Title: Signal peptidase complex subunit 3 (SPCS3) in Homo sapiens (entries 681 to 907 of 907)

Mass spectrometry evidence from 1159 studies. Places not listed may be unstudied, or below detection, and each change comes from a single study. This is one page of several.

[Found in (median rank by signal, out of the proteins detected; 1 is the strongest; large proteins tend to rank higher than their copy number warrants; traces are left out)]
  left atrium [rank 3700 of 5300 (1 study)]
  MRC-5 cells (Homo sapiens with Simian adenovirus Y25 with Severe acute respiratory syndrome coronavirus 2) [rank 3900 of 5900 (1 study)]
  iPSC-derived astrocytes (Homo sapiens with JC polyomavirus) [rank 4500 of 7600 (1 study)]
  pleura [rank 3900 of 5500 (1 study)]
  NCI-H1568 cells [rank 4500 of 7200 (1 study)]
  CD34+ hematopoietic stem/progenitor cells [rank 4500 of 7000 (1 study)]
  prefrontal cortex [rank 5000 of 8500 (1 study)]
  A549 cells (Homo sapiens with Simian adenovirus Y25 with Severe acute respiratory syndrome coronavirus 2) [rank 4400 of 6400 (1 study)]
  K029A cells [rank 4600 of 6600 (1 study)]
  white matter [rank 4800 of 6900 (1 study)]
  COR-L24 cells [rank 5300 of 8500 (1 study)]
  MD55A3 cells [rank 5300 of 7700 (1 study)]

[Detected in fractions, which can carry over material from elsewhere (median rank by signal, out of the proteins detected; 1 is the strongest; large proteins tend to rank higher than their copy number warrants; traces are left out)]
  CD138+ myeloma plasma cells, cell surface [rank 9 of 330 (1 study)]
  myeloma plasma cells, cell surface [rank 31 of 2000 (1 study)]
  IMR-90 cells, soluble fraction [rank 92 of 7100 (1 study)]
  HEK293T cells, REEP5-positive ER membrane vesicles [rank 120 of 3700 (1 study)]
  Kelly cells, plasma membrane [rank 130 of 3400 (1 study)]
  MM.1S cells, cell surface [rank 160 of 2900 (1 study)]
  K562 cells, mitochondria insoluble fraction [rank 160 of 2700 (1 study)]
  lung, extracellular vesicles [rank 150 of 1800 (1 study)]
  HEK293F cells, microsomes [rank 230 of 3500 (1 study)]
  NGP cells, plasma membrane [rank 310 of 5500 (1 study)]
  ARPE-19 cells, late endosomes [rank 210 of 2400 (1 study)]
  IMR-5 cells, plasma membrane [rank 300 of 4500 (1 study)]
  myeloma cell lines, cell surface [rank 130 of 850 (1 study)]
  THP-1 macrophages, lipid droplets [rank 180 of 1600 (1 study)]
  SHEP21N cells, membranes [rank 270 of 3200 (1 study)]
  induced pluripotent stem cells, mitochondria-enriched membranes [rank 280 of 3300 (1 study)]
  neuroblastoma xenograft, plasma membrane [rank 330 of 4300 (1 study)]
  IMR-90 cells, insoluble fraction [rank 440 of 7300 (1 study)]
  NLF cells, plasma membrane [rank 340 of 4300 (1 study)]
  umbilical vein endothelial cells, mitochondria [rank 290 of 2900 (1 study)]
  SK-N-BE(2)-C cells, plasma membrane [rank 400 of 4900 (1 study)]
  SH-SY5Y cells, plasma membrane [rank 410 of 4600 (1 study)]
  AMO-1 cells, cell surface [rank 320 of 2600 (3 studies, 200 to 410)]
  SH-SY5Y cells, extracellular neuromelanin-like granules [rank 270 of 1900 (1 study)]
  MCF7 cells, membrane and organelle fraction [rank 290 of 1800 (1 study)]
  L363 cells, cell surface [rank 380 of 3000 (1 study)]
  ARPE-19 cells, early endosomes [rank 360 of 2600 (1 study)]
  glioblastoma cells, mitochondria-associated membranes [rank 630 of 7500 (1 study)]
  NBL-S cells, plasma membrane [rank 510 of 4800 (1 study)]
  BEAS-2B cells, nucleus [rank 440 of 3600 (1 study)]
  SK-N-AS cells, plasma membrane [rank 520 of 4400 (1 study)]
  16HBE14o- cells, microvesicles [rank 490 of 3800 (1 study)]
  fibroblasts, mitochondria-enriched membranes [rank 450 of 3100 (1 study)]
  K562 cells, mitochondria soluble fraction [rank 390 of 2200 (1 study)]
  NB-EBC1 cells, plasma membrane [rank 620 of 5000 (1 study)]
  HT-1197 cells, amyloid fraction [rank 350 of 1500 (1 study)]
  P493-6 cells, membranes [rank 480 of 2700 (1 study)]
  A549 cells, early endosomes (Homo sapiens with Influenza A virus) [rank 810 of 7400 (1 study)]
  dermal fibroblasts, extracellular matrix [rank 350 of 1400 (1 study)]
  RPMI 8226 cells, cell surface [rank 510 of 2900 (2 studies, 450 to 570)]
  BEAS-2B cells, cytoplasm [rank 620 of 3800 (1 study)]
  lung adenocarcinoma cell lines, membranes [rank 470 of 2200 (1 study)]
  ARH-77 cells, cell surface [rank 510 of 2500 (1 study)]
  HEK293T cells, mitochondria [rank 540 of 2800 (2 studies, 490 to 600)]
  HEK293T cells, SEC61b-positive ER membrane vesicles [rank 430 of 1700 (1 study)]
  U2OS cells, mitochondria-enriched membranes [rank 690 of 3900 (1 study)]
  MRC-5 cells, membranes [rank 590 of 2800 (1 study)]
  umbilical vein endothelial cells, mitochondria (Homo sapiens with Acinetobacter baumannii) [rank 570 of 2600 (1 study)]
  A549 cells, late endosomes (Homo sapiens with Influenza A virus) [rank 960 of 7200 (1 study)]
  HEK293T cells, microsomes [rank 910 of 6400 (1 study)]
  foreskin fibroblasts, cytoplasm [rank 880 of 5900 (1 study)]
  liver, microsomes [rank 730 of 3800 (1 study)]
  HAP1 cells, mitochondria [rank 630 of 2700 (1 study)]
  HEK293 cells, mitochondria [rank 1000 of 7000 (2 studies, 890 to 1100)]
  apoptotic bodies, extracellular vesicles [rank 590 of 2200 (1 study)]
  NCI-H358 tumoroids, extracellular matrix extract [rank 640 of 2500 (1 study)]
  U2OS cells, mitochondrial membranes [rank 770 of 3600 (1 study)]
  DOK cells, migrasomes [rank 610 of 2300 (1 study)]
  SH-SY5Y cells, cell surface [rank 620 of 2300 (1 study)]
  HEK293 cells, exported nanoparticle-condensate complexes [rank 670 of 2500 (1 study)]
  MDA-MB-231 cells, nucleus [rank 900 of 4600 (1 study)]
  MDA-MB-231 cells, membranes [rank 880 of 4300 (1 study)]
  NCCIT cells, membranes [rank 780 of 3400 (1 study)]
  foreskin fibroblasts, nucleus [rank 900 of 4500 (1 study)]
  U2OS cells, nucleus [rank 760 of 3100 (1 study)]
  rhabdomyosarcoma cells, membranes [rank 920 of 4500 (1 study)]
  EBV B lymphoblastoid cells, cell surface [rank 730 of 2700 (1 study)]
  fetal cortex cerebroids, insoluble extracellular matrix fraction [rank 710 of 2500 (1 study)]
  HCT116 cells, mitochondria [rank 750 of 2700 (1 study)]
  HCT116 cells, nucleus [rank 760 of 2700 (1 study)]
  vascular smooth muscle cells, extracellular vesicles [rank 930 of 3900 (1 study)]
  BV-173 cells, cell surface [rank 750 of 2500 (1 study)]
  HEK293T cells, lysosomes [rank 790 of 2700 (1 study)]
  T128 cells, cell surface [rank 800 of 2800 (1 study)]
  iPSC-derived cardiac fibroblast matrix, decellularized extracellular matrix [rank 1200 of 5700 (1 study)]
  16HBE14o- cells, microvesicles (Homo sapiens with Mycobacteroides abscessus) [rank 1000 of 4500 (1 study)]
  virions (Zaire ebolavirus with Homo sapiens) [rank 940 of 3300 (1 study)]
  liver, low-speed pellet [rank 980 of 3600 (1 study)]
  KBM-7 cells, chromatin [rank 960 of 3200 (1 study)]
  engineered vascular tissue, ECM-enriched extract (guanidine) [rank 1600 of 7800 (1 study)]
  cerebral cortex, microvessels [rank 1400 of 6100 (1 study)]
  engineered vascular tissue, soluble extract [rank 1700 of 8100 (1 study)]
  metastatic melanoma tissue, extracellular vesicles [rank 1500 of 6000 (1 study)]
  LAPC-4 cells, extracellular vesicles [rank 1600 of 5600 (1 study)]

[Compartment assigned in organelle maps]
  endoplasmic reticulum [Flp-In 293 cells, MRC-5 cells, fibroblasts, HFFF2 cells, U2OS cells, liver, HEK293 cells, SGBS adipocytes, THP-1 cells, iNeurons, CFBE41o- cells, A549 cells]

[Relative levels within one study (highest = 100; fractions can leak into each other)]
  hepatocytes 100, Kupffer cells 40, liver sinusoidal endothelial cells 27, hepatic stellate cells 22
  EBV B lymphoblastoid cells cell surface 100, BV-173 cells cell surface 84, BEL-1 cells cell surface 59, SEM cells cell surface 49, down to REH cells cell surface 26
  HL-60 cells 100, MOLM-13 cells 50, Mono-Mac-6 cells 49, SD-1 cells 47, down to RS4;11 cells 16
  SK-MEL-3 cells 100, RPMI-7951 cells 89, SH-4 cells 66, G-361 cells 58, down to A375 cells 35
  TALL-104 cells 100, Kasumi-10 cells 84, COG-LL-356h cells 79, TANOUE cells 78, down to SUP-B15 cells 50
  TT cells 100, SU.86.86 cells 65, KYSE-270 cells 24, COR-L24 cells 9
  fractions of trophectoderm stem cells: nanovesicles 100, whole 42, extracellular vesicles 33
  PLC/PRF/5 cells 100, SNU-387 cells 93, HLF cells 80, HLE cells 66, down to SNU-182 cells 30
  MCF7 cells 100, LPS141 cells 82, SK-MEL-147 cells 81, K562 cells 74, down to NCI-H2030 cells 46
  SW1990 cells 100, MIA PaCa-2 cells 85, PANC-1 cells 79, HPAC cells 42, down to Panc 10.05 cells 10
  PLC/PRF/5 cells 100, SNU-387 cells 92, HLF cells 79, HLE cells 66, down to SNU-182 cells 30
  A2780 cells 100, CaOV3 cells 98, JHOC-5 cells 81, KURAMOCHI cells 74, down to IGROV1 cells 50
  MCF10A cells 100, BT-549 cells 44, MDA-MB-231 cells 39
  distal colon 100, proximal colon 91, terminal ileum 50
  fractions of HEK293T cells: REEP5-positive ER membrane vesicles 100, microsomes 9, whole 2
  fractions of HEK293T cells: SEC61b-positive ER membrane vesicles 100, microsomes 13, whole 6
  fractions of MDA-MB-231 cells: motile vesicles 100, large extracellular vesicles 81, blebbisomes 36, small extracellular vesicles 2

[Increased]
  PRDX6 knockdown vs control siRNA — human A549 lung carcinoma cells — 1.6× (n=3)
  term vs second trimester gestation — extracellular vesicles isolated from human amniotic fluid — 3× (n=6)
  osteogenic induction for 14 days vs growth medium (day 0), mock control cells — human ASC/TERT1 adipose-derived mesenchymal stem cells carrying an empty vector — 1.5× (n=3)
  ARDS vs healthy control — sorted CD14++CD16- classical blood monocytes of adults — 2× (n=4)
  day 25 vs day 0 of differentiation — human cerebral organoids derived from stem cells — 1.3× (n=4)
  Torin plus ATR inhibitor vs Torin alone — cultured human cells (FamC set) — 1.3× (n=4)
  Barrett's esophagus vs normal esophagus — esophageal biopsies from humans — 2.3× (n=5)
  5 µM FRB44 vs untreated — patient-derived GNS166 glioma stem cells cultured as adherent neural stem cell cultures — 1.7× (n=4)
  E326K GCase overexpression vs empty vector — human Flp-In T-REx HEK293 cells inducibly expressing V5-FLAG-tagged GCase or empty vector — 1.6× (n=2)
  hypoxia (1% O2, 1 week) vs normoxia (21% O2) — human HEK293 wild-type cells — 1.6× (n=3)
  MG132 vs DMSO in cysteine-free medium — human HEK293T cells — 2.7× (n=4)
  MARCHF6 knockout vs non-targeting control — human HEK293T cells — 1.4× (n=3)
  narciclasine (24 h) vs DMSO — human HMC3 microglial cells — 1.7× (n=3)
  Torin2 (24 h) vs DMSO — human HMC3 microglial cells — 1.7× (n=3)
  replicative senescent vs proliferative, both ATP-supplemented — NP-40-insoluble fraction of human IMR90 lung fibroblasts — 1.7× (n=4)
  induced hepatocytes vs iPSCs, both control — induced hepatocytes differentiated from human iPSCs in culture vs human induced pluripotent stem cells — 1.5× (n=5)
  FAM134A/B/C, TEX264 and CCPG1 quintuple knockout vs wild type — day-12 induced neurons derived from human H9 embryonic stem cells — 1.3× (n=3)
  aneurysm tissue without thrombus vs control aorta — infrarenal abdominal aorta tissue from human adults — 4.4× (n=5)
  day 4 of differentiation vs day 0 iPSCs — human Ff-I01 iPSCs differentiated into hepatocyte-like cells in 2D culture — 2.1× (n=2)
  day 7 of differentiation vs day 0 iPSCs — human Ff-I01 iPSCs differentiated into hepatocyte-like cells in 2D culture — 2.6× (n=3)
  day 9 of differentiation vs day 0 iPSCs — human Ff-I01 iPSCs differentiated into hepatocyte-like cells in 2D culture — 1.9× (n=3)
  day 11 of differentiation vs day 0 iPSCs — human Ff-I01 iPSCs differentiated into hepatocyte-like cells in 2D culture — 2× (n=3); this study has 3 more such comparisons
  ATP6V1E1 knockdown vs non-targeting control — lysosomes isolated by Lyso-IP from human K562 CRISPRi cells (total lysosomal extract) — 1.3× (n=3)
  imatinib-resistant ImR vs parental K562, both drug-free — human K562 chronic myeloid leukemia cells and their imatinib-resistant derivative ImR — 1.5× (n=4)
  lymphocyte-rich hepatocellular carcinoma vs adjacent normal tissue — formalin-fixed paraffin-embedded liver tissue from patients with hepatocellular carcinoma — 1.9× (n=13)
  10 nM R1881 vs ethanol vehicle — human LNCaP cells grown in charcoal-stripped serum medium — 1.8× (n=3)
  lung tumor vs normal tumor-adjacent tissue — lung tissue of non-small cell lung cancer patients — 1.5× (n=25)
  TGF-β1 (10 days) vs untreated — human MCF10A cells — 1.3× (n=2)
  radioresistant OE33R vs parental radiosensitive OE33P — human OE33 oesophageal adenocarcinoma cells — 1.8× (n=4)
  JWJ-01-306 (5 days) vs DMSO — human pancreatic ductal adenocarcinoma cells — 1.5× (n=3)
  sotorasib plus JWJ-01-306 vs sotorasib alone (5 days) — human pancreatic ductal adenocarcinoma cells — 1.8× (n=3)
  10 µM TBBPA vs DMSO (8 days) — in vitro differentiated human SGBS adipocytes — 2.4× (n=4)
  10 µM TCBPA vs DMSO (8 days) — in vitro differentiated human SGBS adipocytes — 1.9× (n=4)
  retinoic acid in 10% FBS for 6 days vs undifferentiated — human SH-SY5Y neuroblastoma cells — 2× (n=3)
  retinoic acid then retinoic acid plus TPA in 10% FBS for 6 days vs undifferentiated — human SH-SY5Y neuroblastoma cells — 2.3× (n=3)
  retinoic acid in 3% FBS for 6 days vs undifferentiated — human SH-SY5Y neuroblastoma cells — 1.7× (n=3)
  retinoic acid then retinoic acid plus TPA in 3% FBS for 6 days vs undifferentiated — human SH-SY5Y neuroblastoma cells — 2.1× (n=3)
  2 days after wounding vs 1 day after wounding — full-thickness skin biopsies from leg wounds of healthy older adults — 1.4× (n=14)
  Semliki Forest virus infection vs mock — human THP-1 cells — 3× (n=4)
  MVA infection (12 h) vs mock-infected (12 h) — PMA-differentiated human THP-1 macrophages — 1.4× (n=2)
  PMA-differentiated M0 macrophages vs undifferentiated THP-1 monocytes — PMA-differentiated human THP-1 macrophages vs human THP-1 cells — 1.7× (n=3)
  DON vs untreated — human U937 promonocytic cells — 1.3× (n=3)
  DON plus prostratin vs untreated — human U937 promonocytic cells — 1.4× (n=3)

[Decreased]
  vemurafenib (24 h) vs untreated — human A375 melanoma cells — 1.7× (n=3)
  EBV infection (4 days) vs uninfected — primary B cells isolated from human peripheral blood and cultured — 1.5× (n=3)
  EBV infection (7 days) vs uninfected — primary B cells isolated from human peripheral blood and cultured — 1.3× (n=3)
  SARS-CoV-2 infection vs mock, both vehicle-treated — primary normal human bronchial epithelial cells (NHBE) grown in culture — 1.5× (n=6)
  BT-549 triple-negative breast cancer cells vs non-tumorigenic MCF-10A cells — human BT-549 breast cancer cells vs human MCF-10A breast epithelial cells — 2.2× (n=9)
  day 70 vs day 0 of differentiation — human cerebral organoids derived from stem cells — 1.3× (n=4)
  day 120 vs day 0 of differentiation — human cerebral organoids derived from stem cells — 1.6× (n=4)
  cortical organoids (IDMA medium) vs undifferentiated iPSCs — 10-week cortical organoids differentiated from human induced pluripotent stem cells vs human induced pluripotent stem cells (UCLiOO017-A-1 line) — quantified only in iPSC (n=3)
  Torin vs DMSO — cultured human cells (FamC set) — 1.4× (n=4)
  neoplastic parenchyma vs histologically healthy acinar parenchyma — microdissected parenchymal regions of pancreas from pancreatic ductal adenocarcinoma patients — 2.5× (n=9)
  25 µM mitragynine (24 h) vs DMSO vehicle — human HT-29 colorectal adenocarcinoma cells — 2.4× (n=5)
  50 µM mitragynine (24 h) vs DMSO vehicle — human HT-29 colorectal adenocarcinoma cells — 1.6× (n=5)
  LNCaP prostate cancer cells vs benign RWPE-1 cells, both in MEM — human LNCaP prostate cancer cells vs human RWPE-1 benign prostate epithelial cells — 1.7× (n=3)
  MDA-MB-231 triple-negative breast cancer cells vs non-tumorigenic MCF-10A cells — human MDA-MB-231 breast cancer cells vs human MCF-10A breast epithelial cells — 2.6× (n=9)
  baicalein vs control, both stimulated with TGF-β1 — human MRC-5 lung fibroblast cells — 1.5× (n=3)
  day 120 vs day 40 in hSYN1::dTomato+ neurons — hSYN1::dTomato-positive cells FACS-sorted from telencephalic organoids grown from human H9 dual reporter stem cells — 1.6× (n=3)
  acinar cell carcinoma vs normal — formalin-fixed paraffin-embedded pancreas tissue from people — 3.8× (n=9)
  pancreatoblastoma vs normal — formalin-fixed paraffin-embedded pancreas tissue from people — 2.6× (n=9)
  pancreatic ductal adenocarcinoma vs normal — formalin-fixed paraffin-embedded pancreas tissue from people — quantified only in normal (n=9)
  5 uM brequinar (7 days) vs DMSO — human PaTu-8902 pancreatic cancer cells — 1.6× (n=3)
  PC3 prostate cancer cells vs benign RWPE-1 cells, both in MEM — human PC3 prostate cancer cells vs human RWPE-1 benign prostate epithelial cells — 2× (n=3)
  reconditioning with whole blood vs decellularized — tissue-engineered human veins — 1.3× (n=15)

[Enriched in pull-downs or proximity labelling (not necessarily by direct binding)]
  calnexin-HA pull-down vs untagged-cell pull-down, mock-infected — anti-HA pull-downs of ER-enriched post-mitochondrial fractions from human A549 cells — 6.5× (n=6)
  TurboID-KCNK3 pull-down vs YFP or empty-vector control — streptavidin pull-downs of biotinylated proteins from human cells expressing TurboID constructs — 3.3× (n=4)
  NDUFA9 pull-down vs mitochondrial-targeted control, empty vector, DMSO — streptavidin pull-downs of mitochondrial fractions from human cultured cells expressing TurboID (BF) fusions — 2× (n=3)
  ATP5A pull-down vs mitochondrial-targeted control, empty vector, DMSO — streptavidin pull-downs of mitochondrial fractions from human cultured cells expressing TurboID (BF) fusions — 2.6× (n=3)
  TXNDC15-GFP pull-down vs control IP — GFP pull-downs from human cultured epithelial cells — quantified only in TXNDC15-GFP IP (n=2)
  GFP-MGF360-21R pull-down vs GFP alone — anti-GFP pull-downs from human HEK293 cells infected with ASFV — 2.5× (n=3)
  PLD3-FLAG pull-down vs untagged PLD3 control — anti-FLAG pull-downs from human HEK293T cells co-expressing PLD3 and FICD — quantified only in PLD3-FLAG bait (n=3)
  EMC1-myc (Bpa variants) pull-down vs empty vector control — anti-myc pull-downs from human HEK293T cells — 7.9× (n=4)
  TOMM22-FLAG pull-down vs empty vector pull-down — anti-FLAG pull-downs from mitochondria of human HEK293T cells — 4.9× (n=4)
  TOMM22-FLAG pull-down vs empty vector pull-down, both after tBu-PhoX crosslinking — anti-FLAG pull-downs from mitochondria of human HEK293T cells — 3.4× (n=5)
  TurboID-TMEM120A vs TurboID-NES — streptavidin pull-downs from ER membrane fractions of human HEK293T cells treated with oleic acid — 6.9× (n=3)
  GFP-TSPN6 pull-down vs GFP alone — anti-GFP pull-downs from human MCF-7 cells overexpressing GFP-tagged proteins vs anti-GFP pull-downs from human MCF-7 cells overexpressing GFP — quantified only in GFP-TSPN6 (n=4)
  IFNAR1-TurboID vs Lyn11-GFP-TurboID, no IFN-α2 — streptavidin pull-downs of biotinylated proteins from human MRC-5/hTERT lung fibroblasts expressing TurboID fusions — quantified only in IFNAR1 0 min (n=2)
  STAT1-TurboID vs TurboID-GFP, both with IFN-α2 for 120 min — streptavidin pull-downs of biotinylated proteins from human MRC-5/hTERT lung fibroblasts expressing TurboID fusions — 3× (n=3)
  Ac4GalNAz-labelled pull-down vs vehicle (DMSO) pull-down — streptavidin pull-downs of newly synthesized extracellular matrix proteins from human NCI-H358 lung carcinoma cells grown in decellularized rat lung scaffolds — 3.4× (n=3)
  Ac4GalNAz-labelled pull-down vs vehicle (DMSO) pull-down — streptavidin pull-downs of newly synthesized extracellular matrix proteins from human NCI-H358 lung carcinoma cell tumoroids — 3.6× (n=4)
  StcE E447D pull-down vs unenriched lysate — StcE E447D mucin pull-downs from human OVCAR-3 ovarian cancer cell lysate vs human OVCAR-3 ovarian cancer cell lysate — 11× (n=3)
  HILPDA-TurboID pull-down vs NES-TurboID pull-down — streptavidin pull-downs from human RCC4 clear cell renal carcinoma cells expressing TurboID fusions — quantified only in HILPDA bait (n=2)
  probe PP-2 vs parent compound without probe — biotin-neutravidin enrichments of photo-crosslinked, clicked proteins from human SJSA-1 osteosarcoma cells — quantified only in probe (n=4)
  Env BioID vs negative control — BioID proximity-labelled proteins from human T-REx HEK293 cells — 18× (n=4)
  NS2A BioID vs negative control — BioID proximity-labelled proteins from human T-REx HEK293 cells — 11× (n=3)
  NS2B BioID vs negative control — BioID proximity-labelled proteins from human T-REx HEK293 cells — 5.3× (n=4)
  NS4A BioID vs negative control — BioID proximity-labelled proteins from human T-REx HEK293 cells — 13× (n=4)
  NS4B BioID vs negative control — BioID proximity-labelled proteins from human T-REx HEK293 cells — 8.4× (n=4)

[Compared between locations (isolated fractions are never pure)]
  embryonal carcinoma cells vs foreskin fibroblasts — Homo sapiens — 2.1× lower (n=3)
  density fraction 7 (mitochondria-enriched EVs) vs fraction 4 (endo-lysosomal-enriched EVs) — extracellular vesicles isolated by density gradient from postmortem brain tissue of individuals with Alzheimer's disease — 2× higher (n=8)
  membrane/organelle fraction vs cytosol, resting cells — Homo sapiens CD4+ T cells — 4.2× higher (n=3)
  isolated cerebral vessels vs bulk cortical tissue — cortical brain tissue of healthy adult humans — 4.4× higher (n=4)
  embryonic stem cells vs foreskin fibroblasts — Homo sapiens — 1.6× lower (n=3)
  FOXJ1-positive vs FOXJ1-negative epithelium — laser-microdissected epithelial cells from human fallopian tube lesions and high-grade serous carcinoma — 1.6× lower (n=25)
  fibroblasts vs embryonic stem cells — Homo sapiens — 1.6× higher (n=3)
  fibroblasts vs iPSCs — Homo sapiens — 1.3× higher (n=3)
  foreskin fibroblasts vs HS980 embryonic stem cells — Homo sapiens — 1.4× higher (n=3)
  microsomes vs cell lysate — human HEK293T cells expressing cleavable epitope-tagged REEP5 — 3.3× higher (n=3)
  microsomes vs cell lysate — human HEK293T cells expressing cleavable epitope-tagged SEC61b — 2× higher (n=3)
  hepatic stellate cells vs hepatocytes — Homo sapiens — 3.7× lower (n=3)
  hiPS cells vs HEK293 cells, both carrying inducible KRAB-dCas9 — Homo sapiens — 2.4× higher (n=3)
  neurites vs somata, wild-type ZNF804A — Homo sapiens iPSC-derived cortical neurons — 2.7× lower (n=5)
  liver sinusoidal endothelial cells vs hepatocytes — Homo sapiens — 3.5× lower (n=3)
  MCF-7 vs HEK293 cells — Homo sapiens — 1.9× higher (n=3)
  MoVes vs small EVs — extracellular vesicles from human MDA-MB-231 breast cancer cells — 51× higher (n=3)
  nucleus vs cytosol — human neural stem cells — 1.6× higher (n=4)
  hSYN1::dTomato+ neurons vs SOX2::EGFP+ progenitors at day 40 — Homo sapiens — 1.6× higher (n=3)
  ductal organoids vs exocrine tissue — Homo sapiens — 6× lower (n=2)
  islets vs exocrine tissue, non-pregnant — Homo sapiens — 2.9× lower (n=6)
  PC3 vs 22RV1 cells, both vehicle controls in full medium — Homo sapiens — 1.8× lower (n=2)
  fibroblast-like synoviocytes vs mesenchymal stromal cells — Homo sapiens — 1.9× lower (n=5)
  whole adipose tissue vs stromal vascular fraction — Homo sapiens — 1.9× lower (n=7)